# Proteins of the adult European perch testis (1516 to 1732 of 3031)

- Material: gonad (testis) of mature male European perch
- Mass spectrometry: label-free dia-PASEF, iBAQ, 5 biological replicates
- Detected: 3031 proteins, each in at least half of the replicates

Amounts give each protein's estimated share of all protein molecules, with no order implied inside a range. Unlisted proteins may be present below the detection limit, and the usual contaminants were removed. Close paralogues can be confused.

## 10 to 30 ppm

| Id | Name |
| --- | --- |
| A0A484BY95 | Multidrug resistance-associated protein 4 |
| A0A484BYB2 | Abnormal spindle-like microcephaly-associated protein ASH domain-containing protein |
| A0A484C1I6 | MI domain-containing protein |
| A0A484C3Q2 | HAP1 N-terminal domain-containing protein |
| A0A484C545 | Ribosomal protein S6 kinase |
| A0A484C5S7 | Uncharacterized protein |
| A0A484C652 | Armadillo repeat-containing domain-containing protein |
| A0A484C660 | protein-tyrosine-phosphatase |
| A0A484C6K6 | Palmitoyl-protein thioesterase ABHD10, mitochondrial |
| A0A484C7D3 | Aspartyl/asparaginy/proline hydroxylase domain-containing protein |
| A0A484C827 | UBZ1-type domain-containing protein |
| A0A484C9U5 | Vacuolar protein sorting-associated protein 18 homolog |
| A0A484CA67 | Ig-like domain-containing protein |
| A0A484CAF5 | RRM domain-containing protein |
| A0A484CAP8 | Brain-enriched guanylate kinase-associated protein |
| A0A484CAV8 | DUF4200 domain-containing protein |
| A0A484CBX7 | M-phase inducer phosphatase |
| A0A484CEN6 | AAA+ ATPase domain-containing protein |
| A0A484CF77 | Glutamate receptor |
| A0A484CH00 | GATOR complex protein NPRL3 |
| A0A484CI35 | Potassium voltage-gated channel subfamily KQT member 5 |
| A0A484CIB2 | Alpha-1 type I collagen |
| A0A484CK63 | RING-type E3 ubiquitin transferase |
| A0A484CL27 | non-specific serine/threonine protein kinase |
| A0A484CM90 | Protein kinase domain-containing protein |
| A0A484CN99 | ARID domain-containing protein |
| A0A484CPL9 | Uncharacterized protein |
| A0A484CRR7 | PDZ domain-containing protein |
| A0A484CST0 | Rab-GAP TBC domain-containing protein |
| A0A484CST3 | Uncharacterized protein |
| A0A484CU49 | Bestrophin homolog |
| A0A484CVG6 | Cyclic nucleotide-binding domain-containing protein |
| A0A484CWI5 | Phosphodiesterase |
| A0A484CWW6 | Rho guanine nucleotide exchange factor (GEF) 37 |
| A0A484CXP4 | poly(A)-specific ribonuclease |
| A0A484D0N7 | Cystatin fetuin-B-type domain-containing protein |
| A0A484D0U1 | DEP domain-containing protein |
| A0A484D231 | PDZ domain-containing protein |
| A0A484D469 | KAT8 regulatory NSL complex subunit 2 |
| A0A484D4J8 | LIM zinc-binding domain-containing protein |
| A0A484D4T1 | CG-1 domain-containing protein |
| A0A484D4U0 | PDZ domain-containing protein |
| A0A484D4U4 | PDZ domain-containing protein |
| A0A484D514 | C2H2-type domain-containing protein |
| A0A484D5H1 | Molybdate-anion transporter |
| A0A484D660 | Neugrin |
| A0A484D668 | 60S ribosomal protein L10a |
| A0A484D7N0 | C2H2-type domain-containing protein |
| A0A484D8Q9 | Myelin transcription factor 1 domain-containing protein |
| A0A484DCL0 | methenyltetrahydrofolate cyclohydrolase |
| A0A484DDB1 | C2 domain-containing protein |
| A0A484DDH3 | E3 ubiquitin-protein ligase |
| A0A484DEY3 | Uncharacterized protein |
| A0A484DHQ1 | VWFA domain-containing protein |
| A0A484DK01 | Homeobox domain-containing protein |
| A0A484DK58 | T-complex protein 1 subunit gamma |
| A0A484DM61 | non-specific serine/threonine protein kinase |
| A0A484DQB5 | DUF4745 domain-containing protein |
| A0A6A5DM21 | Chloride intracellular channel protein |
| A0A6A5DN09 | EF-hand domain-containing protein |
| A0A6A5DP48 | ABC transporter domain-containing protein |
| A0A6A5DPE6 | F-box domain-containing protein |
| A0A6A5DQN3 | SH3 and cysteine-rich domain-containing protein |
| A0A6A5DQP6 | Uncharacterized protein |
| A0A6A5DTC5 | Small monomeric GTPase |
| A0A6A5DVN7 | Leucine zipper transcription factor-like protein 1 |
| A0A6A5DX69 | Membrane protein, palmitoylated 2a (MAGUK p55 subfamily member 2) |
| A0A6A5DYI0 | Tyrosine-protein kinase |
| A0A6A5DYS6 | phosphoenolpyruvate carboxykinase (GTP) |
| A0A6A5E1I4 | Uncharacterized protein |
| A0A6A5E1K0 | Peptidase metallopeptidase domain-containing protein |
| A0A6A5E2Z2 | Amidohydrolase-related domain-containing protein |
| A0A6A5E3F7 | Sperm-associated antigen 6 |
| A0A6A5E4G5 | Fibrinogen C-terminal domain-containing protein |
| A0A6A5E4R4 | Progesterone immunomodulatory binding factor 1 |
| A0A6A5E641 | Ketimine reductase mu-crystallin |
| A0A6A5E6D1 | Synaptosomal-associated protein |
| A0A6A5E6W0 | Integrator complex subunit 9 |
| A0A6A5E758 | DNA ligase |
| A0A6A5EAI7 | SAM domain-containing protein |
| A0A6A5EBA4 | Ribosomal protein S6 kinase |
| A0A6A5ECI5 | Tetratricopeptide repeat protein 7 N-terminal domain-containing protein |
| A0A6A5EEC8 | non-specific serine/threonine protein kinase |
| A0A6A5EEC9 | Homeobox domain-containing protein |
| A0A6A5EEV8 | U2A'/phosphoprotein 32 family A C-terminal domain-containing protein |
| A0A6A5EF41 | FAD synthase |
| A0A6A5EFB9 | 5'-3' exoribonuclease |
| A0A6A5EHS4 | T-complex protein 1 subunit theta |
| A0A6A5EKK3 | SOCS box domain-containing protein |
| A0A6A5EKP4 | Catenin beta-1 |
| A0A6A5ELK5 | Ig-like domain-containing protein |
| A0A6A5EME1 | isoleucine--tRNA ligase |
| A0A6A5ES87 | Tektin |
| A0A6A5ET11 | Dynein light intermediate chain |
| A0A6A5ETD7 | UDENN domain-containing protein |
| A0A6A5ETW5 | Argininosuccinate synthase |
| A0A6A5ETW7 | hexokinase |
| A0A6A5EUL2 | SEC14-like protein 1 |
| A0A6A5EUV5 | Glycylpeptide N-tetradecanoyltransferase |
| A0A6A5EUZ3 | Tantalus-like domain-containing protein |
| A0A6A5EVB8 | ENTH domain-containing protein |
| A0A6A5EW58 | Ion transport domain-containing protein |
| A0A6A5EYE3 | GATA-type domain-containing protein |
| A0A6A5EYJ6 | Importin subunit alpha |
| A0A6A5EZ18 | Signal transducer and activator of transcription |
| A0A6A5EZS0 | SUN domain-containing protein |
| A0A6A5F0E9 | UBZ1-type domain-containing protein |
| A0A6A5F2H9 | W2 domain-containing protein |
| A0A6A5F2N2 | Thrombospondin-like N-terminal domain-containing protein |
| A0A6A5F5P7 | Oxysterol-binding protein |
| A0A6A5F5P8 | Transcription termination factor 2 |
| A0A6A5F5S0 | Peptidase S1 domain-containing protein |
| A0A6A5F7M3 | Peptidase S8/S53 domain-containing protein |
| A0A6A5F8I5 | EF-hand domain-containing protein |
| A0A6A5F8V2 | Sulfhydryl oxidase |
| A0A6A5F8V5 | Membrane-organizing extension spike protein |
| A0A6A5FAT3 | G-protein coupled receptors family 3 profile domain-containing protein |
| A0A6A5FC55 | AAA+ ATPase domain-containing protein |
| A0A6A5FCY9 | Retinoblastoma-associated protein A-box domain-containing protein |
| A0A6A5FDU4 | Bromodomain-containing protein 1 |
| A0A6A5FEF8 | SID1 transmembrane family member 2 |
| A0A6A5FFN4 | Ubiquitin carboxyl-terminal hydrolase 16 |
| A0A6A5FHQ8 | SCA7 domain-containing protein |
| A0A6A5FI56 | Organic solute carrier partner 1 |
| A0A6A5FI59 | Serpin domain-containing protein |
| A0A6A5FJ01 | Sarcolemma associated protein b |
| A0A6A5FJ38 | Xylosyltransferase 1 |
| A0A6A5FJF6 | Uncharacterized protein |
| A0A6A5FKG3 | Glycerol-3-phosphate dehydrogenase |
| A0A6A5FKJ4 | FERM domain-containing protein |
| A0A6A5FKL0 | Kinesin-like protein |
| A0A6A5FKQ1 | Pyruvate dehydrogenase E1 component subunit beta |
| A0A6A5FL21 | HP domain-containing protein |
| A0A6A5FLL3 | Ion transport domain-containing protein |
| A0A6A5FLW1 | PPM-type phosphatase domain-containing protein |
| A0A6A5FMB5 | Protein phosphatase 1 regulatory subunit 16A |
| A0A6A5FN34 | Pyridoxal phosphate homeostasis protein |
| A0A6A5FQ34 | guanylate cyclase |
| A0A6A5FQA7 | GTP-binding protein 1 |
| A0A6A5FQX4 | EF-hand domain-containing protein |
| A0A6A5FRT4 | ELMO domain-containing protein |
| A0A6A5FRZ3 | AAA+ ATPase domain-containing protein |
| A0A6A5FS21 | General vesicular transport factor p115 |
| A0A6A5FSH3 | Catenin (cadherin-associated protein), delta 1 |
| EPR50_G00008700 | [histone H4]-N-methyl-L-lysine20 N-methyltransferase KMT5B |
| EPR50_G00025770 | Double-strand break repair protein |
| EPR50_G00033140 | Uncharacterized protein |
| EPR50_G00045300 | Eosinophil peroxidase |
| EPR50_G00046380 | IF rod domain-containing protein |
| EPR50_G00047800 | Tankyrase 1-binding protein C-terminal domain-containing protein |
| EPR50_G00052320 | SH2 domain-containing protein |
| EPR50_G00062010 | Ig-like domain-containing protein |
| EPR50_G00062250 | DH domain-containing protein |
| EPR50_G00062540 | POU domain protein |
| EPR50_G00065460 | Kinesin-like protein |
| EPR50_G00066840 | WD and tetratricopeptide repeats protein 1 |
| EPR50_G00074180 | Opioid growth factor receptor (OGFr) conserved domain-containing protein |
| EPR50_G00076940 | Rho-GAP domain-containing protein |
| EPR50_G00077730 | PGC-1 and ERR-induced regulator in muscle protein 1 |
| EPR50_G00083890 | Guanine nucleotide-binding protein G(O) subunit alpha |
| EPR50_G00109800 | NEDD4-binding protein 3 |
| EPR50_G00110450 | SPIN-DOC-like zinc-finger domain-containing protein |
| EPR50_G00118400 | Retinol dehydrogenase 1 |
| EPR50_G00127960 | C2 domain-containing protein |
| EPR50_G00147910 | Chromosomal protein D1-like |
| EPR50_G00148070 | Cytosolic non-specific dipeptidase |
| EPR50_G00164680 | IF rod domain-containing protein |
| EPR50_G00166860 | MAM domain-containing protein |
| EPR50_G00168320 | SH3 domain-containing protein |
| EPR50_G00182760 | U1-type domain-containing protein |
| EPR50_G00190970 | Nuclear receptor coactivator 1 |
| EPR50_G00195750 | FH2 domain-containing protein |
| EPR50_G00210130 | PDZ domain-containing protein |
| EPR50_G00233220 | Protein MCM10 homolog |
| EPR50_G00235780 | C2H2-type domain-containing protein |
| EPR50_G00244200 | Uncharacterized protein |
| PFLUV_G00007660 | TBC1 domain family member 24 |
| PFLUV_G00011680 | Collagen alpha-1(XVII) chain-like |
| PFLUV_G00015080 | NACHT domain-containing protein |
| PFLUV_G00017100 | Calpain catalytic domain-containing protein |
| PFLUV_G00020420 | Protein NPAT C-terminal domain-containing protein |
| PFLUV_G00036840 | ZP domain-containing protein |
| PFLUV_G00063810 | Protein brambleberry |
| PFLUV_G00070740 | Calponin-homology (CH) domain-containing protein |
| PFLUV_G00078450 | KIND domain-containing protein |
| PFLUV_G00085740 | Myosin motor domain-containing protein |
| PFLUV_G00087620 | Ig-like domain-containing protein |
| PFLUV_G00092680 | IRS-type PTB domain-containing protein |
| PFLUV_G00092830 | DFDF domain-containing protein |
| PFLUV_G00098850 | Major facilitator superfamily (MFS) profile domain-containing protein |
| PFLUV_G00099450 | Uncharacterized protein |
| PFLUV_G00103850 | non-specific protein-tyrosine kinase |
| PFLUV_G00132640 | Ubiquitin-like protease family profile domain-containing protein |
| PFLUV_G00134170 | Leucine-rich repeat and coiled-coil domain-containing protein 1 |
| PFLUV_G00134550 | Phosphodiesterase |
| PFLUV_G00136320 | THAP-type domain-containing protein |
| PFLUV_G00148640 | BTB domain-containing protein |
| PFLUV_G00152790 | ABC1 atypical kinase-like domain-containing protein |
| PFLUV_G00157070 | C2H2-type domain-containing protein |
| PFLUV_G00160730 | Bromo domain-containing protein |
| PFLUV_G00161310 | PH domain-containing protein |
| PFLUV_G00175800 | VHS domain-containing protein |
| PFLUV_G00176570 | IQ motif containing K |
| PFLUV_G00186670 | Pyrin domain-containing protein |
| PFLUV_G00193320 | Sodium/potassium-transporting ATPase subunit beta |
| PFLUV_G00197360 | Multiple epidermal growth factor-like domains protein 10 |
| PFLUV_G00214710 | Uncharacterized protein |
| PFLUV_G00216210 | alpha-1,2-Mannosidase |
| PFLUV_G00216370 | Centromere protein J C-terminal domain-containing protein |
| PFLUV_G00217250 | Cilia- and flagella-associated protein 61 N-terminal domain-containing protein |
| PFLUV_G00230570 | A kinase-anchoring proteins AKAP-5 and AKAP-12 calmodulin (CaM)-binding domain-containing protein |
| PFLUV_G00231790 | Ubiquitin-like protease family profile domain-containing protein |
| PFLUV_G00233520 | Cilia- and flagella-associated protein 99 |
| PFLUV_G00239200 | Chromo domain-containing protein |
| PFLUV_G00263860 | Uncharacterized protein |
| PFLUV_G00269370 | B30.2/SPRY domain-containing protein |
| PFLUV_G00273430 | DM10 domain-containing protein |